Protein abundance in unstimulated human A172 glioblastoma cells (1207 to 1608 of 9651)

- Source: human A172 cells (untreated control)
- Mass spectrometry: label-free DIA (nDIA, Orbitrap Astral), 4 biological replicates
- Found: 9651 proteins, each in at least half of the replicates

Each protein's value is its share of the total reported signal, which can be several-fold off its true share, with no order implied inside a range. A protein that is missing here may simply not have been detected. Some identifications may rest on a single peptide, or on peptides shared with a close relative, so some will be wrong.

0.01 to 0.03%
- ABHD10 (Palmitoyl-protein thioesterase ABHD10, mitochondrial) [Q9NUJ1]
- ABRACL (Costars family protein ABRACL) [Q9P1F3]
- ACACA (Acetyl-CoA carboxylase 1) [Q13085]
- ACAD9 (Complex I assembly factor ACAD9, mitochondrial) [Q9H845]
- ACO1 (Cytoplasmic aconitate hydratase) [P21399]
- ACOT9 (Acyl-coenzyme A thioesterase 9, mitochondrial) [Q9Y305]
- ADK (Adenosine kinase) [P55263]
- AGPS (Alkyldihydroxyacetonephosphate synthase, peroxisomal) [O00116]
- AIFM1 (Apoptosis-inducing factor 1, mitochondrial) [O95831]
- AK3 (GTP:AMP phosphotransferase AK3, mitochondrial) [Q9UIJ7]
- AKR7A2 (Aflatoxin B1 aldehyde reductase member 2) [O43488]
- AMPD2 (AMP deaminase 2) [Q01433]
- AP1M1 (AP-1 complex subunit mu-1) [Q9BXS5]
- AP2S1 (AP-2 complex subunit sigma) [P53680]
- ARF6 (ADP-ribosylation factor 6) [P62330]
- ARFIP1 (Arfaptin-1) [P53367]
- ARHGAP17 (Rho GTPase-activating protein 17) [Q68EM7]
- ARHGAP18 (Rho GTPase-activating protein 18) [Q8N392]
- ARHGEF2 (Rho guanine nucleotide exchange factor 2) [Q92974]
- ARL1 (ADP-ribosylation factor-like protein 1) [P40616]
- ARL2 (ADP-ribosylation factor-like protein 2) [P36404]
- ARL8A (ADP-ribosylation factor-like protein 8A) [Q96BM9]
- ARL8B (ADP-ribosylation factor-like protein 8B) [Q9NVJ2]
- ARPC1B (Actin-related protein 2/3 complex subunit 1B) [O15143]
- ASAH1 (Acid ceramidase) [Q13510]
- ASPH (Aspartyl/asparaginyl beta-hydroxylase) [Q12797]
- ATG3 (Ubiquitin-like-conjugating enzyme ATG3) [Q9NT62]
- ATP1A2 (Sodium/potassium-transporting ATPase subunit alpha-2) [P50993]
- ATP6V1E1 (V-type proton ATPase subunit E 1) [P36543]
- ATP6V1G1 (V-type proton ATPase subunit G 1) [O75348]
- BAG2 (BAG family molecular chaperone regulator 2) [O95816]
- BAIAP2 (BAR/IMD domain-containing adapter protein 2) [Q9UQB8]
- BAX (Apoptosis regulator BAX) [Q07812]
- BAZ1B (Tyrosine-protein kinase BAZ1B) [Q9UIG0]
- BIN1 (Myc box-dependent-interacting protein 1) [O00499]
- BPNT1 (3'(2'),5'-bisphosphate nucleotidase 1) [O95861]
- BRIX1 (Ribosome biogenesis protein BRX1 homolog) [Q8TDN6]
- BYSL (Bystin) [Q13895]
- CALB1 (Calbindin) [P05937]
- CAP2 (Adenylyl cyclase-associated protein 2) [P40123]
- CAPZA2 (F-actin-capping protein subunit alpha-2) [P47755]
- CARHSP1 (Calcium-regulated heat-stable protein 1) [Q9Y2V2]
- CASD1 (N-acetylneuraminate (7)9-O-acetyltransferase) [Q96PB1]
- CASP3 (Caspase-3) [P42574]
- CAST (Calpastatin) [P20810]
- CAT (Catalase) [P04040]
- CBX1 (Chromobox protein homolog 1) [P83916]
- CBX5 (Chromobox protein homolog 5) [P45973]
- CCAR1 (Cell division cycle and apoptosis regulator protein 1) [Q8IX12]
- CCDC124 (Coiled-coil domain-containing protein 124) [Q96CT7]
- CD151 (CD151 antigen) [P48509]
- CD2BP2 (CD2 antigen cytoplasmic tail-binding protein 2) [O95400]
- CDC5L (Cell division cycle 5-like protein) [Q99459]
- CDK6 (Cyclin-dependent kinase 6) [Q00534]
- CEP170 (Centrosomal protein of 170 kDa) [Q5SW79]
- CHCHD2 (Coiled-coil-helix-coiled-coil-helix domain-containing protein 2) [Q9Y6H1]
- CHLSN (Protein cholesin) [Q9BRJ6]
- CIAPIN1 (Anamorsin) [Q6FI81]
- CISD2 (CDGSH iron-sulfur domain-containing protein 2) [Q8N5K1]
- CLASP1 (CLIP-associating protein 1) [Q7Z460]
- CLPX (ATP-dependent clpX-like chaperone, mitochondrial) [O76031]
- CNIH4 (Protein cornichon homolog 4) [Q9P003]
- CNOT1 (CCR4-NOT transcription complex subunit 1) [A5YKK6]
- COLGALT1 (Procollagen galactosyltransferase 1) [Q8NBJ5]
- COPS2 (COP9 signalosome complex subunit 2) [P61201]
- COX6B1 (Cytochrome c oxidase subunit 6B1) [P14854]
- COX6C (Cytochrome c oxidase subunit 6C) [P09669]
- CPNE3 (Copine-3) [O75131]
- CPS1 (Carbamoyl-phosphate synthase [ammonia], mitochondrial) [P31327]
- CPSF1 (Cleavage and polyadenylation specificity factor subunit 1) [Q10570]
- CPSF7 (Cleavage and polyadenylation specificity factor subunit 7) [Q8N684]
- CRK (Adapter molecule crk) [P46108]
- CRKL (Crk-like protein) [P46109]
- CRMP1 (Dihydropyrimidinase-related protein 1) [Q14194]
- CRTAP (Cartilage-associated protein) [O75718]
- CSPG4 (Chondroitin sulfate proteoglycan 4) [Q6UVK1]
- CSTF2T (Cleavage stimulation factor subunit 2 tau variant) [Q9H0L4]
- CTBP1 (C-terminal-binding protein 1) [Q13363]
- CTPS1 (CTP synthase 1) [P17812]
- CTSA (Lysosomal protective protein) [P10619]
- CUTA (Protein CutA) [O60888]
- CYB5R1 (NADH-cytochrome b5 reductase 1) [Q9UHQ9]
- DARS2 (Aspartate--tRNA ligase, mitochondrial) [Q6PI48]
- DCTD (Deoxycytidylate deaminase) [P32321]
- DDB2 (DNA damage-binding protein 2) [Q92466]
- DDX18 (ATP-dependent RNA helicase DDX18) [Q9NVP1]
- DDX19A (ATP-dependent RNA helicase DDX19A) [Q9NUU7]
- DDX23 (Probable ATP-dependent RNA helicase DDX23) [Q9BUQ8]
- DDX27 (Probable ATP-dependent RNA helicase DDX27) [Q96GQ7]
- DDX42 (ATP-dependent RNA helicase DDX42) [Q86XP3]
- DDX46 (Probable ATP-dependent RNA helicase DDX46) [Q7L014]
- DEF6 (Differentially expressed in FDCP 6 homolog) [Q9H4E7]
- DHFR2 (Dihydrofolate reductase 2, mitochondrial) [Q86XF0]
- DHRS7 (Dehydrogenase/reductase SDR family member 7) [Q9Y394]
- DIAPH1 (Protein diaphanous homolog 1) [O60610]
- DKC1 (H/ACA ribonucleoprotein complex subunit DKC1) [O60832]
- DNAAF5 (Dynein axonemal assembly factor 5) [Q86Y56]
- DNAJA2 (DnaJ homolog subfamily A member 2) [O60884]
- DNAJC8 (DnaJ homolog subfamily C member 8) [O75937]
- DNMT1 (DNA (cytosine-5)-methyltransferase 1) [P26358]
- DNPEP (Aspartyl aminopeptidase) [Q9ULA0]
- DPP9 (Dipeptidyl peptidase 9) [Q86TI2]
- DPY30 (Protein dpy-30 homolog) [Q9C005]
- DRG1 (Developmentally-regulated GTP-binding protein 1) [Q9Y295]
- DST (Dystonin) [Q03001]
- DTD1 (D-aminoacyl-tRNA deacylase 1) [Q8TEA8]
- DUSP3 (Dual specificity protein phosphatase 3) [P51452]
- DYNLL1 (Dynein light chain 1, cytoplasmic) [P63167]
- EBNA1BP2 (Probable rRNA-processing protein EBP2) [Q99848]
- ECI1 (Enoyl-CoA delta isomerase 1, mitochondrial) [P42126]
- EEA1 (Early endosome antigen 1) [Q15075]
- EIF2A (Eukaryotic translation initiation factor 2A) [Q9BY44]
- EIF2B1 (Translation initiation factor eIF2B subunit alpha) [Q14232]
- ELAC2 (Zinc phosphodiesterase ELAC protein 2) [Q9BQ52]
- ENAH (Protein enabled homolog) [Q8N8S7]
- ENSA (Alpha-endosulfine) [O43768]
- EPB41L2 (Band 4.1-like protein 2) [O43491]
- EPS15L1 (Epidermal growth factor receptor substrate 15-like 1) [Q9UBC2]
- EXOSC6 (Exosome complex component MTR3) [Q5RKV6]
- EXOSC9 (Exosome complex component RRP45) [Q06265]
- FAF2 (FAS-associated factor 2) [Q96CS3]
- FAM98B (Protein FAM98B) [Q52LJ0]
- FLOT1 (Flotillin-1) [O75955]
- FSTL1 (Follistatin-related protein 1) [Q12841]
- GAPVD1 (GTPase-activating protein and VPS9 domain-containing protein 1) [Q14C86]
- GATD3 (Glutamine amidotransferase-like class 1 domain-containing protein 3, mitochondrial) [P0DPI2]
- GCN1 (Stalled ribosome sensor GCN1) [Q92616]
- GFM1 (Elongation factor G, mitochondrial) [Q96RP9]
- GIPC1 (PDZ domain-containing protein GIPC1) [O14908]
- GLB1 (Beta-galactosidase) [P16278]
- GLTP (Glycolipid transfer protein) [Q9NZD2]
- GMFB (Glia maturation factor beta) [P60983]
- GNAI3 (Guanine nucleotide-binding protein G(i) subunit alpha-3) [P08754]
- GNPDA1 (Glucosamine-6-phosphate deaminase 1) [P46926]
- GPS1 (COP9 signalosome complex subunit 1) [Q13098]
- GSDMD (Gasdermin-D) [P57764]
- GSN (Gelsolin) [P06396]
- GSPT2 (Eukaryotic peptide chain release factor GTP-binding subunit ERF3B) [Q8IYD1]
- GSS (Glutathione synthetase) [P48637]
- GSTK1 (Glutathione S-transferase kappa 1) [Q9Y2Q3]
- GTPBP4 (GTP-binding protein 4) [Q9BZE4]
- H1-10 (Histone H1.10) [Q92522]
- H2AC21 (Histone H2A type 2-B) [Q8IUE6]
- HCFC1 (Host cell factor 1) [P51610]
- HDAC2 (Histone deacetylase 2) [Q92769]
- HEATR1 (HEAT repeat-containing protein 1) [Q9H583]
- HGS (Hepatocyte growth factor-regulated tyrosine kinase substrate) [O14964]
- HIBCH (3-hydroxyisobutyryl-CoA hydrolase, mitochondrial) [Q6NVY1]
- HMGCS1 (Hydroxymethylglutaryl-CoA synthase, cytoplasmic) [Q01581]
- HMGCS2 (Hydroxymethylglutaryl-CoA synthase, mitochondrial) [P54868]
- HPCAL1 (Hippocalcin-like protein 1) [P37235]
- HSPA14 (Heat shock 70 kDa protein 14) [Q0VDF9]
- HSPBP1 (Hsp70-binding protein 1) [Q9NZL4]
- HUWE1 (E3 ubiquitin-protein ligase HUWE1) [Q7Z6Z7]
- IARS2 (Isoleucine--tRNA ligase, mitochondrial) [Q9NSE4]
- IFI16 (Gamma-interferon-inducible protein 16) [Q16666]
- IFITM3 (Interferon-induced transmembrane protein 3) [Q01628]
- IGF2BP2 (Insulin-like growth factor 2 mRNA-binding protein 2) [Q9Y6M1]
- IGF2R (Cation-independent mannose-6-phosphate receptor) [P11717]
- IK (Protein Red) [Q13123]
- ILK (Scaffold protein ILK) [Q13418]
- INF2 (Inverted formin-2) [Q27J81]
- IPO4 (Importin-4) [Q8TEX9]
- KIF2A (Kinesin-like protein KIF2A) [O00139]
- KIF5C (Kinesin heavy chain isoform 5C) [O60282]
- KLC1 (Kinesin light chain 1) [Q07866]
- KPNA3 (Importin subunit alpha-4) [O00505]
- KRR1 (KRR1 small subunit processome component homolog) [Q13601]
- KRT80 (Keratin, type II cytoskeletal 80) [Q6KB66]
- LAMB1 (Laminin subunit beta-1) [P07942]
- LBR (Delta(14)-sterol reductase LBR) [Q14739]
- LGALS3BP (Galectin-3-binding protein) [Q08380]
- LMAN1 (Protein ERGIC-53) [P49257]
- LMO7 (LIM domain only protein 7) [Q8WWI1]
- LONP1 (Lon protease homolog, mitochondrial) [P36776]
- LRRC17 (Leucine-rich repeat-containing protein 17) [Q8N6Y2]
- LRRC40 (Leucine-rich repeat-containing protein 40) [Q9H9A6]
- LRRC47 (Leucine-rich repeat-containing protein 47) [Q8N1G4]
- LSM1 (U6 snRNA-associated Sm-like protein LSm1) [O15116]
- LSM4 (U6 snRNA-associated Sm-like protein LSm4) [Q9Y4Z0]
- LSM8 (U6 snRNA-associated Sm-like protein LSm8) [O95777]
- LSS (Lanosterol synthase) [P48449]
- LYPLA1 (Acyl-protein thioesterase 1) [O75608]
- MAP4K4 (Mitogen-activated protein kinase kinase kinase kinase 4) [O95819]
- MAPK1IP1L (MAPK-interacting and spindle-stabilizing protein-like) [Q8NDC0]
- MARCKSL1 (MARCKS-related protein) [P49006]
- MCTS1 (Malignant T-cell-amplified sequence 1) [Q9ULC4]
- ME1 (NADP-dependent malic enzyme) [P48163]
- MERTK (Tyrosine-protein kinase Mer) [Q12866]
- MESD (LRP chaperone MESD) [Q14696]
- MIEN1 (Migration and invasion enhancer 1) [Q9BRT3]
- MKI67 (Proliferation marker protein Ki-67) [P46013]
- MRPL19 (Large ribosomal subunit protein bL19m) [P49406]
- MRPL43 (Large ribosomal subunit protein mL43) [Q8N983]
- MRPL54 (Large ribosomal subunit protein mL54) [Q6P161]
- MRPL9 (Large ribosomal subunit protein bL9m) [Q9BYD2]
- MRPS34 (Small ribosomal subunit protein mS34) [P82930]
- MRPS7 (Small ribosomal subunit protein uS7m) [Q9Y2R9]
- MRRF (Ribosome-recycling factor, mitochondrial) [Q96E11]
- MRTO4 (mRNA turnover protein 4 homolog) [Q9UKD2]
- MSH2 (DNA mismatch repair protein Msh2) [P43246]
- MSH6 (DNA mismatch repair protein Msh6) [P52701]
- MSI2 (RNA-binding protein Musashi homolog 2) [Q96DH6]
- MTCH2 (Mitochondrial carrier homolog 2) [Q9Y6C9]
- MTDH (Protein LYRIC) [Q86UE4]
- MTHFD2 (Bifunctional methylenetetrahydrofolate dehydrogenase/cyclohydrolase, mitochondrial) [P13995]
- MTPN (Myotrophin) [P58546]
- MTREX (Exosome RNA helicase MTR4) [P42285]
- MYADM (Myeloid-associated differentiation marker) [Q96S97]
- MYG1 (MYG1 exonuclease) [Q9HB07]
- N4BP1 (NEDD4-binding protein 1) [O75113]
- NAA50 (N-alpha-acetyltransferase 50) [Q9GZZ1]
- NAMPT (Nicotinamide phosphoribosyltransferase) [P43490]
- NAPG (Gamma-soluble NSF attachment protein) [Q99747]
- NCKAP1 (Nck-associated protein 1) [Q9Y2A7]
- NCSTN (Nicastrin) [Q92542]
- NDUFA9 (NADH dehydrogenase [ubiquinone] 1 alpha subcomplex subunit 9, mitochondrial) [Q16795]
- NDUFB4 (NADH dehydrogenase [ubiquinone] 1 beta subcomplex subunit 4) [O95168]
- NDUFS3 (NADH dehydrogenase [ubiquinone] iron-sulfur protein 3, mitochondrial) [O75489]
- NELFB (Negative elongation factor B) [Q8WX92]
- NFU1 (NFU1 iron-sulfur cluster scaffold homolog, mitochondrial) [Q9UMS0]
- NIT2 (Omega-amidase NIT2) [Q9NQR4]
- NLN (Neurolysin, mitochondrial) [Q9BYT8]
- NMT2 (Glycylpeptide N-tetradecanoyltransferase 2) [O60551]
- NOP2 (28S rRNA (cytosine(4447)-C(5))-methyltransferase) [P46087]
- NOP58 (Nucleolar protein 58) [Q9Y2X3]
- NPM3 (Nucleoplasmin-3) [O75607]
- NRAS (GTPase NRas) [P01111]
- NRDC (Nardilysin) [O43847]
- NSF (Vesicle-fusing ATPase) [P46459]
- NT5C2 (Cytosolic purine 5'-nucleotidase) [P49902]
- NTPCR (Cancer-related nucleoside-triphosphatase) [Q9BSD7]
- NUCB2 (Nucleobindin-2) [P80303]
- NUDCD2 (NudC domain-containing protein 2) [Q8WVJ2]
- NUFIP2 (FMR1-interacting protein NUFIP2) [Q7Z417]
- NUP88 (Nuclear pore complex protein Nup88) [Q99567]
- OGDH (2-oxoglutarate dehydrogenase complex component E1) [Q02218]
- OPA1 (Dynamin-like GTPase OPA1, mitochondrial) [O60313]
- P4HA2 (Prolyl 4-hydroxylase subunit alpha-2) [O15460]
- PACSIN2 (Protein kinase C and casein kinase substrate in neurons protein 2) [Q9UNF0]
- PAIP1 (Polyadenylate-binding protein-interacting protein 1) [Q9H074]
- PAPSS1 (Bifunctional 3'-phosphoadenosine 5'-phosphosulfate synthase 1) [O43252]
- PARVA (Alpha-parvin) [Q9NVD7]
- PCYOX1 (Prenylcysteine oxidase 1) [Q9UHG3]
- PDCD10 (Programmed cell death protein 10) [Q9BUL8]
- PDXDC1 (Pyridoxal-dependent decarboxylase domain-containing protein 1) [Q6P996]
- PES1 (Pescadillo homolog) [O00541]
- PFAS (Phosphoribosylformylglycinamidine synthase) [O15067]
- PGAM5 (Serine/threonine-protein phosphatase PGAM5, mitochondrial) [Q96HS1]
- PGM1 (Phosphoglucomutase-1) [P36871]
- PHPT1 (14 kDa phosphohistidine phosphatase) [Q9NRX4]
- PIN1 (Peptidyl-prolyl cis-trans isomerase NIMA-interacting 1) [Q13526]
- PIN4 (Peptidyl-prolyl cis-trans isomerase NIMA-interacting 4) [Q9Y237]
- PLOD1 (Procollagen-lysine,2-oxoglutarate 5-dioxygenase 1) [Q02809]
- PMM2 (Phosphomannomutase 2) [O15305]
- PMVK (Phosphomevalonate kinase) [Q15126]
- PNPT1 (Polyribonucleotide nucleotidyltransferase 1, mitochondrial) [Q8TCS8]
- POLDIP3 (Polymerase delta-interacting protein 3) [Q9BY77]
- POR (NADPH--cytochrome P450 reductase) [P16435]
- PPP1R14B (Protein phosphatase 1 regulatory subunit 14B) [Q96C90]
- PPP1R7 (Protein phosphatase 1 regulatory subunit 7) [Q15435]
- PPP3CB (Serine/threonine-protein phosphatase 2B catalytic subunit beta isoform) [P16298]
- PPP4R1 (Serine/threonine-protein phosphatase 4 regulatory subunit 1) [Q8TF05]
- PQBP1 (Polyglutamine-binding protein 1) [O60828]
- PRKACB (cAMP-dependent protein kinase catalytic subunit beta) [P22694]
- PRKAR2A (cAMP-dependent protein kinase type II-alpha regulatory subunit) [P13861]
- PRPF40A (Pre-mRNA-processing factor 40 homolog A) [O75400]
- PSMB8 (Proteasome subunit beta type-8) [P28062]
- PTK7 (Inactive tyrosine-protein kinase 7) [Q13308]
- PXN (Paxillin) [P49023]
- QDPR (Dihydropteridine reductase) [P09417]
- QKI (KH domain-containing RNA-binding protein QKI) [Q96PU8]
- RAB18 (Ras-related protein Rab-18) [Q9NP72]
- RAB8B (Ras-related protein Rab-8B) [Q92930]
- RALA (Ras-related protein Ral-A) [P11233]
- RALB (Ras-related protein Ral-B) [P11234]
- RANBP3 (Ran-binding protein 3) [Q9H6Z4]
- RBX1 (E3 ubiquitin-protein ligase RBX1) [P62877]
- RCC2 (Protein RCC2) [Q9P258]
- RCN2 (Reticulocalbin-2) [Q14257]
- RDH11 (Retinol dehydrogenase 11) [Q8TC12]
- REXO2 (Oligoribonuclease, mitochondrial) [Q9Y3B8]
- RFC2 (Replication factor C subunit 2) [P35250]
- RFC4 (Replication factor C subunit 4) [P35249]
- RGPD8 (RANBP2-like and GRIP domain-containing protein 8) [O14715]
- RHOC (Rho-related GTP-binding protein RhoC) [P08134]
- RHOG (Rho-related GTP-binding protein RhoG) [P84095]
- RPA3 (Replication protein A 14 kDa subunit) [P35244]
- RPL36A (Large ribosomal subunit protein eL42) [P83881]
- RRM2 (Ribonucleoside-diphosphate reductase subunit M2) [P31350]
- RTRAF (RNA transcription, translation and transport factor protein) [Q9Y224]
- SAE1 (SUMO-activating enzyme subunit 1) [Q9UBE0]
- SCCPDH (Saccharopine dehydrogenase-like oxidoreductase) [Q8NBX0]
- SDCBP (Syntenin-1) [O00560]
- SDHA (Succinate dehydrogenase [ubiquinone] flavoprotein subunit, mitochondrial) [P31040]
- SDHB (Succinate dehydrogenase [ubiquinone] iron-sulfur subunit, mitochondrial) [P21912]
- SEC13 (Protein SEC13 homolog) [P55735]
- SEC61A2 (Protein transport protein Sec61 subunit alpha isoform 2) [Q9H9S3]
- SELENOI (Ethanolaminephosphotransferase 1) [Q9C0D9]
- SEPTIN10 (Septin-10) [Q9P0V9]
- SEPTIN6 (Septin-6) [Q14141]
- SF1 (Splicing factor 1) [Q15637]
- SFXN3 (Sideroflexin-3) [Q9BWM7]
- SIX5 (Homeobox protein SIX5) [Q8N196]
- SLC16A1 (Monocarboxylate transporter 1) [P53985]
- SLC1A5 (Neutral amino acid transporter B(0)) [Q15758]
- SLC25A1 (Tricarboxylate transport protein, mitochondrial) [P53007]
- SLC25A22 (Mitochondrial glutamate carrier 1) [Q9H936]
- SLC25A24 (Mitochondrial adenyl nucleotide antiporter SLC25A24) [Q6NUK1]
- SLC27A2 (Long-chain fatty acid transport protein 2) [O14975]
- SLC7A5 (Large neutral amino acids transporter small subunit 1) [Q01650]
- SMAP (Small acidic protein) [O00193]
- SMARCA4 (SWI/SNF-related matrix-associated actin-dependent regulator of chromatin subfamily A member 4) [P51532]
- SMARCA5 (SWI/SNF-related matrix-associated actin-dependent regulator of chromatin subfamily A member 5) [O60264]
- SMARCB1 (SWI/SNF-related matrix-associated actin-dependent regulator of chromatin subfamily B member 1) [Q12824]
- SMC1A (Structural maintenance of chromosomes protein 1A) [Q14683]
- SMC3 (Structural maintenance of chromosomes protein 3) [Q9UQE7]
- SNRPB2 (U2 small nuclear ribonucleoprotein B'') [P08579]
- SNX2 (Sorting nexin-2) [O60749]
- SNX5 (Sorting nexin-5) [Q9Y5X3]
- SON (Protein SON) [P18583]
- SORBS3 (Vinexin) [O60504]
- SPC24 (Kinetochore protein Spc24) [Q8NBT2]
- SPR (Sepiapterin reductase) [P35270]
- SRP54 (Signal recognition particle subunit SRP54) [P61011]
- SRP68 (Signal recognition particle subunit SRP68) [Q9UHB9]
- SRSF11 (Serine/arginine-rich splicing factor 11) [Q05519]
- STAT1 (Signal transducer and activator of transcription 1-alpha/beta) [P42224]
- STAT3 (Signal transducer and activator of transcription 3) [P40763]
- STIM1 (Stromal interaction molecule 1) [Q13586]
- STOML2 (Stomatin-like protein 2, mitochondrial) [Q9UJZ1]
- STRAP (Serine-threonine kinase receptor-associated protein) [Q9Y3F4]
- STT3B (Dolichyl-diphosphooligosaccharide--protein glycosyltransferase subunit STT3B) [Q8TCJ2]
- SUCLG2 (Succinate--CoA ligase [GDP-forming] subunit beta, mitochondrial) [Q96I99]
- SYPL1 (Synaptophysin-like protein 1) [Q16563]
- TAPBP (Tapasin) [O15533]
- TBCD (Tubulin-specific chaperone D) [Q9BTW9]
- TBL1XR1 (F-box-like/WD repeat-containing protein TBL1XR1) [Q9BZK7]
- TBRG4 (FAST kinase domain-containing protein 4) [Q969Z0]
- TCEA1 (Transcription elongation factor A protein 1) [P23193]
- TFAM (Transcription factor A, mitochondrial) [Q00059]
- TIAL1 (Nucleolysin TIAR) [Q01085]
- TM9SF3 (Transmembrane 9 superfamily member 3) [Q9HD45]
- TM9SF4 (Transmembrane 9 superfamily member 4) [Q92544]
- TMED2 (Transmembrane emp24 domain-containing protein 2) [Q15363]
- TMEM33 (Transmembrane protein 33) [P57088]
- TMEM87B (Transmembrane protein 87B) [Q96K49]
- TNFSF4 (Tumor necrosis factor ligand superfamily member 4) [P23510]
- TNPO2 (Transportin-2) [O14787]
- TOMM34 (Mitochondrial import receptor subunit TOM34) [Q15785]
- TOMM40 (Mitochondrial import receptor subunit TOM40 homolog) [O96008]
- TOMM70 (Mitochondrial import receptor subunit TOM70) [O94826]
- TOR1AIP1 (Torsin-1A-interacting protein 1) [Q5JTV8]
- TOR1AIP2 (Torsin-1A-interacting protein 2) [Q8NFQ8]
- TRA2A (Transformer-2 protein homolog alpha) [Q13595]
- TRIP6 (Thyroid receptor-interacting protein 6) [Q15654]
- TYMS (Thymidylate synthase) [P04818]
- UBE2B (Ubiquitin-conjugating enzyme E2 B) [P63146]
- UBE2D2 (Ubiquitin-conjugating enzyme E2 D2) [P62837]
- UBE2D3 (Ubiquitin-conjugating enzyme E2 D3) [P61077]
- UBLCP1 (Ubiquitin-like domain-containing CTD phosphatase 1) [Q8WVY7]
- UBQLN4 (Ubiquilin-4) [Q9NRR5]
- UBR4 (E3 ubiquitin-protein ligase UBR4) [Q5T4S7]
- UBXN1 (UBX domain-containing protein 1) [Q04323]
- UFC1 (Ubiquitin-fold modifier-conjugating enzyme 1) [Q9Y3C8]
- UFL1 (E3 UFM1-protein ligase 1) [O94874]
- UGGT1 (UDP-glucose:glycoprotein glucosyltransferase 1) [Q9NYU2]
- UPF1 (Regulator of nonsense transcripts 1) [Q92900]
- UQCRB (Cytochrome b-c1 complex subunit 7) [P14927]
- UQCRQ (Cytochrome b-c1 complex subunit 8) [O14949]
- USO1 (General vesicular transport factor p115) [O60763]
- VKORC1L1 (Vitamin K epoxide reductase complex subunit 1-like protein 1) [Q8N0U8]
- VPS29 (Vacuolar protein sorting-associated protein 29) [Q9UBQ0]
- VTA1 (Vacuolar protein sorting-associated protein VTA1 homolog) [Q9NP79]
- WASH3P/WASH2P (Putative WAS protein family homolog 3) [C4AMC7]
- XPO7 (Exportin-7) [Q9UIA9]
- YES1 (Tyrosine-protein kinase Yes) [P07947]
- YKT6 (Synaptobrevin homolog YKT6) [O15498]
- ZNF140 (Zinc finger protein 140) [P52738]

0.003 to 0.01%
- AKR1C1 (Aldo-keto reductase family 1 member C1) [Q04828]
- ATP1A3 (Sodium/potassium-transporting ATPase subunit alpha-3) [P13637]
- ATXN10 (Ataxin-10) [Q9UBB4]
- CLPTM1L (Lipid scramblase CLPTM1L) [Q96KA5]
- DCTN3 (Dynactin subunit 3) [O75935]
- DR1 (Protein Dr1) [Q01658]
- DUSP23 (Dual specificity protein phosphatase 23) [Q9BVJ7]
- ECI2 (Enoyl-CoA delta isomerase 2) [O75521]
- GOLGA2 (Golgin subfamily A member 2) [Q08379]
- IGF2BP1 (Insulin-like growth factor 2 mRNA-binding protein 1) [Q9NZI8]
- LAMB3 (Laminin subunit beta-3) [Q13751]
- MAP2K2 (Dual specificity mitogen-activated protein kinase kinase 2) [P36507]
- NOMO2 (BOS complex subunit NOMO2) [Q5JPE7]
- NUP155 (Nuclear pore complex protein Nup155) [O75694]
- PDCD6 (Programmed cell death protein 6) [O75340]
- PGM3 (Phosphoacetylglucosamine mutase) [O95394]
- PPP1R18 (Phostensin) [Q6NYC8]
- PRAF2 (PRA1 family protein 2) [O60831]
- RBM4B (RNA-binding protein 4B) [Q9BQ04]
- SEC24D (Protein transport protein Sec24D) [O94855]
- SFN (14-3-3 protein sigma) [P31947]
- TUBG1 (Tubulin gamma-1 chain) [P23258]
- UCHL3 (Ubiquitin carboxyl-terminal hydrolase isozyme L3) [P15374]